eif4g1 Eukaryotic translation initiation factor 4 gamma, 1, Xenopus tropicalis [F7CS15]

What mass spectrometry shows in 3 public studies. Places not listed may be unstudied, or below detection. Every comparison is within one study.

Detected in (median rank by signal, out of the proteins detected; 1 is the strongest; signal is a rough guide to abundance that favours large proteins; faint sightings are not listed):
  embryo: rank 82 of 1900 (1 study)
  toe tip with claw: rank 690 of 2100 (1 study)
  back skin: rank 960 of 2100 (1 study)
  toe tip: rank 1100 of 2300 (1 study)

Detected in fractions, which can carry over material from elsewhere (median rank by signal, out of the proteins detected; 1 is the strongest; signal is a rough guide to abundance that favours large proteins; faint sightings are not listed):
  skin, stratum corneum: rank 360 of 1200 (1 study)

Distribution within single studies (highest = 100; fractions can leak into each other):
  toe tip with claw 100, back skin 39, toe tip 32